**Pseudomonas aeruginosa PA4452, STAS domain-containing protein**

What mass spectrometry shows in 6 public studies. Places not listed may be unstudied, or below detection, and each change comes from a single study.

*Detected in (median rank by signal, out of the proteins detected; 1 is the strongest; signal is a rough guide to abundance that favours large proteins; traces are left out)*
- cultured cells: rank 1700 of 3800 (5 studies, 1400 to 1800)

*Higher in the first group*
- Pseudomonas aeruginosa clinical isolate LESB58 grown in cation-adjusted Mueller-Hinton broth | carbenicillin (4 h) vs untreated 4 h control | 1.7-fold (n=4)

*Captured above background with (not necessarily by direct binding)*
- probe-labelled, biotin-enriched proteins from Pseudomonas aeruginosa PAO1 cells | heme probe IW02 vs DMSO | 2.4-fold (n=4)
- streptavidin enrichments of D3 probe-labelled proteins from Pseudomonas aeruginosa PAO1 cells | 100 µM D3 probe enrichment vs DMSO | 2.1-fold (n=4)